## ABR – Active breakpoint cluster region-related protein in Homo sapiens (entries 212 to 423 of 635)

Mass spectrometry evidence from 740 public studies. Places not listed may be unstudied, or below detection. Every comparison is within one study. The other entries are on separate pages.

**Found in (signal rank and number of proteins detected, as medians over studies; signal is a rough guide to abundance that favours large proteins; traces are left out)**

  aortic smooth muscle cells	rank 2300 of 5300 (1 study)
  coronary artery smooth muscle cells	rank 2000 of 4000 (1 study)
  TT cells	rank 2800 of 8100 (1 study)
  RC-K8 cells	rank 2800 of 7800 (1 study)
  LX-2 cells	rank 2700 of 7300 (2 studies, 2500 to 2900)
  THP-1 cells (Homo sapiens with Semliki Forest virus)	rank 2200 of 4900 (1 study)
  dorsolateral prefrontal cortex	rank 1700 of 2800 (1 study)
  skin fibroblasts	rank 2100 of 4500 (5 studies, 1600 to 2400)
  LN-229 cells	rank 1700 of 2900 (1 study)
  KGN cells	rank 2100 of 4100 (3 studies, 1700 to 2100)
  DAOY cells	rank 2500 of 5900 (2 studies, 2400 to 2500)
  OCI-AML2 cells	rank 2500 of 6100 (1 study)
  MRC-5 cells	rank 1900 of 3500 (1 study)
  LS1034 cells	rank 2900 of 7900 (1 study)
  T24 cells	rank 2800 of 7700 (2 studies, 2200 to 3500)
  valve interstitial cells	rank 2800 of 7600 (1 study)
  Hs 578T cells	rank 2400 of 5600 (2 studies, 2000 to 2800)
  colorectal tumor	rank 2300 of 5100 (4 studies, 2200 to 4300)
  SaOS-2 cells	rank 2700 of 7000 (1 study)
  monocyte-derived mature dendritic cells (Homo sapiens with Human alphaherpesvirus 2)	rank 2000 of 3900 (1 study)
  U937 cells	rank 2500 of 6100 (4 studies, 2300 to 3300)
  skin	rank 2200 of 4700 (5 studies, 1700 to 2700)
  SW480 cells	rank 2800 of 7400 (6 studies, 2300 to 3500)
  KURAMOCHI cells	rank 2300 of 5100 (1 study)
  telencephalic organoids	rank 2500 of 5900 (1 study)
  monocyte-derived mature dendritic cells (Homo sapiens with Human alphaherpesvirus 1)	rank 2100 of 3900 (1 study)
  breast tumor	rank 2500 of 5800 (2 studies, 2200 to 2800)
  heart	rank 2200 of 4200 (3 studies, 1700 to 2700)
  cerebellum	rank 2000 of 3800 (3 studies, 1700 to 2700)
  NCI-H660 cells	rank 3200 of 9500 (1 study)
  proximal tubular epithelial cells	rank 2700 of 6400 (1 study)
  lung microvascular endothelial cells	rank 2300 of 4600 (1 study)
  right atrium	rank 2400 of 5200 (2 studies, 2000 to 2800)
  U251 cells	rank 2700 of 6600 (2 studies, 1500 to 4000)
  mature monocyte-derived dendritic cells (Homo sapiens with human herpesvirus 2)	rank 2100 of 3800 (1 study)
  cartilage chondrocytes	rank 1900 of 3100 (1 study)
  SK-MEL-147 cells	rank 3000 of 8000 (1 study)
  Calu-3 cells (Homo sapiens with Severe acute respiratory syndrome coronavirus 2)	rank 2900 of 7400 (4 studies, 2100 to 4400)
  MIA PaCa-2 cells	rank 2800 of 6800 (5 studies, 2300 to 5900)
  lung tumor	rank 2500 of 5700 (4 studies, 2100 to 3700)
  PL-21 cells	rank 2600 of 5700 (1 study)
  lymphoma cell lines	rank 3200 of 9100 (1 study)
  CHME3 cells	rank 2100 of 3800 (1 study)
  high-grade glioma	rank 2300 of 4600 (1 study)
  TEX cells	rank 2800 of 6800 (1 study)
  left ventricle	rank 2600 of 5600 (4 studies, 2500 to 2800)
  OCI-AML5 cells	rank 2600 of 5900 (1 study)
  SK-HEP-1 cells	rank 2100 of 3600 (1 study)
  dermal microvascular endothelial cells	rank 2800 of 6700 (2 studies, 2600 to 3000)
  VCaP cells	rank 2700 of 6300 (2 studies, 2200 to 3200)
  epidermis	rank 1800 of 2600 (1 study)
  esophagus	rank 2700 of 5900 (2 studies, 2600 to 2800)
  SH-SY5Y cells	rank 3100 of 8000 (10 studies, middle half 2600 to 3900)
  HUVEC	rank 2800 of 6500 (5 studies, 150 to 3700)
  bone marrow mesenchymal stromal cells	rank 2600 of 5800 (1 study)
  differentiated neural progenitor cells	rank 2700 of 5900 (1 study)
  low-density neutrophils	rank 1900 of 3100 (1 study)
  pancreatic islets	rank 2700 of 5800 (2 studies, 2100 to 3300)
  pluripotent stem cell-derived neurons	rank 2200 of 4100 (1 study)
  pancreatic neuroendocrine neoplasm	rank 2900 of 7000 (1 study)
  NCI-H929 cells	rank 3200 of 8500 (1 study)
  HT-29 cells	rank 3000 of 7500 (5 studies, 1200 to 3800)
  liver metastasis	rank 2900 of 7000 (1 study)
  monocyte-derived mature dendritic cells	rank 2200 of 3900 (1 study)
  RKO cells	rank 2600 of 5600 (8 studies, middle half 2000 to 3000)
  prostate cancer organoids	rank 3000 of 7100 (1 study)
  colon mucosa	rank 2200 of 3700 (4 studies, 1900 to 2400)
  UPMM3 cells	rank 2000 of 3200 (1 study)
  H226 cells	rank 2000 of 3100 (1 study)
  iPSC-derived myoblasts	rank 2700 of 5700 (1 study)
  pancreatic cancer cells	rank 3000 of 7000 (2 studies, 1100 to 4800)
  MCF-7 cells	rank 3000 of 6900 (17 studies, middle half 2200 to 3300)
  lung adenocarcinoma cells	rank 3000 of 7100 (2 studies, 2500 to 3600)
  EOL-1 cells	rank 2700 of 5900 (1 study)
  MCF10A cells	rank 3100 of 7400 (3 studies, 2900 to 4100)
  HaCaT cells (Homo sapiens with Human alphaherpesvirus 1)	rank 2700 of 5800 (1 study)
  PSN1 cells	rank 3400 of 8900 (1 study)
  colon	rank 2400 of 4400 (6 studies, 930 to 3000)
  PNT1A cells	rank 2700 of 5300 (1 study)
  KG-1 cells	rank 2800 of 6000 (1 study)
  OCI-AML3 cells	rank 2800 of 6000 (1 study)
  UPMD2 cells	rank 2100 of 3200 (1 study)
  cerebral organoids	rank 2900 of 6500 (6 studies, 2000 to 4000)
  iPSC-derived midbrain dopaminergic neurons	rank 3000 of 6800 (2 studies, 2800 to 3200)
  MM.1S cells	rank 3000 of 6800 (5 studies, 1500 to 3200)
  dermal fibroblasts	rank 2800 of 5800 (7 studies, 2200 to 3800)
  22Rv1 cells	rank 3000 of 6700 (3 studies, 1900 to 4100)
  A549-hACE2 cells (Homo sapiens with Severe acute respiratory syndrome coronavirus 2)	rank 3000 of 6700 (1 study)
  KM12C cells	rank 3000 of 6800 (1 study)
  Burkitt lymphoma tumor	rank 2600 of 4900 (1 study)
  ML-2 cells	rank 2800 of 5800 (1 study)
  medulla oblongata	rank 2000 of 2900 (1 study)
  Capan-2 cells	rank 2600 of 4900 (1 study)
  BT-474 cells	rank 2800 of 5800 (4 studies, 1800 to 3600)
  pancreas	rank 2900 of 6300 (2 studies, 2400 to 3400)
  Flp-In T-REx 293 cells	rank 3400 of 8300 (1 study)
  IMR-90 cells	rank 3200 of 7500 (1 study)
  glioblastoma cells	rank 3200 of 7200 (3 studies, 2500 to 3700)
  Jurkat cells	rank 3200 of 7500 (9 studies, middle half 2700 to 3900)
  gastric cancer cell lines	rank 3200 of 7500 (1 study)
  dermal lymphatic endothelial cells	rank 2500 of 4600 (1 study)
  endothelial colony forming cells	rank 3400 of 8300 (1 study)
  cultured breast cell line	rank 3100 of 6900 (1 study)
  ACHN cells	rank 2200 of 3400 (1 study)
  astrocytes (Homo sapiens with Severe acute respiratory syndrome coronavirus 2)	rank 2800 of 5600 (1 study)
  mature monocyte-derived dendritic cells (Homo sapiens with human herpesvirus 1)	rank 2300 of 3800 (1 study)
  left atrium	rank 2700 of 5300 (1 study)
  astrocytes	rank 2600 of 4800 (2 studies)
  Huh7 cells	rank 3200 of 7200 (3 studies, 1300 to 7000)
  SW1990 cells	rank 3200 of 7000 (1 study)
  BLM cells	rank 3300 of 7700 (1 study)
  cholangiocytes	rank 3300 of 7500 (1 study)
  stem cell-derived cardiomyocyte aggregates	rank 2400 of 4000 (1 study)
  A549-hACE2 cells	rank 3100 of 6700 (1 study)
  143B cells	rank 2500 of 4500 (1 study)
  DU145 cells	rank 3000 of 6200 (2 studies, 2300 to 3700)
  AML cells	rank 2900 of 5800 (4 studies, 1000 to 3600)
  LS174T cells	rank 2600 of 4700 (2 studies, 2200 to 3000)
  KM12L4a cells	rank 2900 of 5600 (1 study)
  COR-L24 cells	rank 3500 of 8500 (1 study)
  SU.86.86 cells	rank 3400 of 7900 (1 study)
  ECRF24 cells	rank 2200 of 3300 (1 study)
  KM12SM cells	rank 3100 of 6700 (1 study)
  prostate cancer cells	rank 3800 of 9600 (1 study)
  HCT116 cells	rank 3100 of 6500 (20 studies, middle half 2700 to 3800)
  iPSC-derived dopaminergic neurons	rank 3600 of 8800 (1 study)
  sperm	rank 3200 of 6800 (2 studies, 2100 to 4200)
  pheochromocytoma cells	rank 2300 of 3600 (1 study)
  pancreatic duct-like organoids	rank 2800 of 5200 (2 studies, 2600 to 3000)
  bone marrow stromal stem cells	rank 2400 of 3700 (1 study)
  myoblasts	rank 2300 of 3400 (1 study)
  Mono-Mac-6 cells	rank 3000 of 6000 (1 study)
  SD-1 cells	rank 3000 of 5700 (1 study)
  myoblasts (Homo sapiens with Zika virus)	rank 2200 of 3300 (1 study)
  brain microvascular endothelial cells	rank 2700 of 4900 (5 studies, 2700 to 4100)
  SIG-M5 cells	rank 3000 of 5800 (1 study)
  pancreatic stroma	rank 2900 of 5300 (1 study)
  SNU-423 cells	rank 3200 of 6600 (1 study)
  astrocytes (Homo sapiens with Human immunodeficiency virus 1 with Severe acute respiratory syndrome coronavirus 2)	rank 2900 of 5600 (1 study)
  tumor	rank 3100 of 6200 (1 study)
  DLD-1 cells	rank 3700 of 8900 (3 studies, 3500 to 4800)
  PC-3 cells	rank 3300 of 7200 (6 studies, 2400 to 4300)
  LNCaP AI cells	rank 3200 of 6700 (1 study)
  SW1463 cells	rank 3700 of 8600 (1 study)
  lentoid bodies	rank 3700 of 8700 (1 study)
  DKFZ-BT66 cells	rank 3000 of 5700 (1 study)
  exocrine pancreas parenchyma	rank 3000 of 5900 (1 study)
  mature monocyte-derived dendritic cells	rank 2400 of 3800 (1 study)
  NB4 cells	rank 2800 of 4900 (2 studies, 2400 to 3200)
  carotid atherosclerotic plaque	rank 2600 of 4400 (1 study)
  A1847 cells	rank 2600 of 4400 (1 study)
  pericytes	rank 3200 of 6500 (1 study)
  articular chondrocytes	rank 3400 of 7200 (1 study)
  MM6 cells	rank 3100 of 5900 (1 study)
  KYSE-270 cells	rank 3600 of 8300 (1 study)
  MelJuso cells	rank 2300 of 3400 (1 study)
  umbilical vein endothelial cells	rank 3100 of 5900 (3 studies, 2900 to 3800)
  brain organoids (Homo sapiens with Oropouche virus)	rank 2900 of 5200 (1 study)
  SW48 cells	rank 2300 of 3400 (1 study)
  placenta barrier model	rank 3400 of 7000 (1 study)
  keratinocytes	rank 2500 of 3800 (1 study)
  A375R cells	rank 3000 of 5600 (1 study)
  451Lu cells	rank 2600 of 4000 (1 study)
  craniopharyngioma	rank 3000 of 5300 (1 study)
  premotor cortex	rank 2500 of 3700 (1 study)
  NCI-H2030 cells	rank 3300 of 6500 (2 studies, 3000 to 3600)
  skin-derived mast cells	rank 2600 of 4100 (1 study)
  OECM-1 cells	rank 3400 of 6700 (1 study)
  LGG275 astrocytoma cells	rank 3000 of 5300 (1 study)
  granulosa cells	rank 3100 of 5700 (1 study)
  BJ-5ta cells	rank 3300 of 6400 (1 study)
  urinary bladder	rank 2800 of 4600 (1 study)
  HL-60 cells	rank 3100 of 5700 (3 studies, 2500 to 3300)
  neural stem cells	rank 3800 of 8400 (2 studies, 3700 to 3900)
  KG-1a cells	rank 3200 of 6000 (1 study)
  pericytes (Homo sapiens with Human immunodeficiency virus 1 with Severe acute respiratory syndrome coronavirus 2)	rank 3400 of 6500 (1 study)
  dental pulp stem cells	rank 2800 of 4400 (1 study)
  KM12 cells	rank 3100 of 5500 (2 studies, 1700 to 4600)
  rectal cancer	rank 2600 of 4000 (1 study)
  skin organoid epidermis	rank 3500 of 7100 (1 study)
  Ishikawa cells	rank 3500 of 6800 (1 study)
  Kasumi-1 cells	rank 3200 of 5900 (1 study)
  SEM cells	rank 3800 of 8100 (1 study)
  HEK293 cells	rank 3600 of 7200 (19 studies, middle half 2800 to 4300)
  CD4+ CAR-T cells	rank 3100 of 5100 (1 study)
  Caco-2 cells (Homo sapiens with Severe acute respiratory syndrome coronavirus 2)	rank 3100 of 5200 (3 studies, 2500 to 5100)
  diffuse intrinsic pontine glioma cells	rank 2700 of 4100 (1 study)
  coronary artery endothelial cells	rank 3000 of 4700 (3 studies, 2100 to 3100)
  neurons	rank 3300 of 5800 (1 study)
  trophoblast stem cells	rank 3100 of 5200 (2 studies, 3000 to 3300)
  RCC4 cells	rank 3400 of 6300 (1 study)
  pericytes (Homo sapiens with Severe acute respiratory syndrome coronavirus 2)	rank 3500 of 6500 (1 study)
  Flp-In 293 cells	rank 3800 of 7700 (1 study)
  SKM-1 cells	rank 3400 of 6000 (1 study)
  PLB-985 cells	rank 3300 of 5900 (1 study)
  NCI-H1975 cells	rank 3200 of 5500 (2 studies, 2000 to 4500)
  double-positive cells	rank 3300 of 5800 (1 study)
  T47D cells	rank 3300 of 5700 (4 studies, 2200 to 3900)
  Hep3B2.1-7 cells	rank 3600 of 6600 (1 study)
  tonsil	rank 3100 of 5000 (1 study)
  breast	rank 3600 of 6600 (2 studies, 3000 to 4200)
  hippocampal graft (Homo sapiens with Mus musculus)	rank 3900 of 7600 (1 study)
  interventricular septum	rank 3300 of 5400 (1 study)
  neural progenitor cells	rank 3800 of 7300 (3 studies, 3400 to 5000)
  SUM159PT cells	rank 3500 of 6000 (4 studies, 2400 to 4000)
  nasal epithelium ALI culture	rank 3000 of 4300 (1 study)
  iPSC-derived cardiomyocytes	rank 3600 of 6400 (4 studies, 1400 to 5100)
  iPSC-derived endothelial cells	rank 3700 of 6700 (1 study)
  endothelial cells	rank 3000 of 4300 (1 study)
  Ewing sarcoma xenograft tumors (Homo sapiens with Mus musculus)	rank 3400 of 5600 (1 study)
  OVCAR-8 cells	rank 3600 of 6300 (2 studies, 3400 to 3900)
  peripheral blood leukemia cells	rank 3500 of 5600 (3 studies, 3300 to 4000)